C4B63_295g27 (Putative 60S ribosomal protein L6) in Trypanosoma cruzi

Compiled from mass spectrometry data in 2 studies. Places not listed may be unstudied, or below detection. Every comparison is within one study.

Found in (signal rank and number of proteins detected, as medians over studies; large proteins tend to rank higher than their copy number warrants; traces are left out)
• cultured cells: #440 of 3200 (1 study)
• cultured cells (Trypanosoma cruzi with Rattus norvegicus): #1200 of 3100 (1 study)

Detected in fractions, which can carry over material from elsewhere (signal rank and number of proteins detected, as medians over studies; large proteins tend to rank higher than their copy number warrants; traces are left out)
• cultured cells, soluble fraction: #440 of 2000 (1 study)

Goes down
• metacyclic trypomastigotes vs epimastigotes — Trypanosoma cruzi Sylvio X10 metacyclic trypomastigotes purified from culture vs Trypanosoma cruzi Sylvio X10 epimastigotes from axenic culture — 4.8× (n=4)
• amastigotes vs epimastigotes — Trypanosoma cruzi Sylvio X10 amastigotes purified from infected H9-C2 cardiomyocyte cultures vs Trypanosoma cruzi Sylvio X10 epimastigotes from axenic culture — 3× (n=4)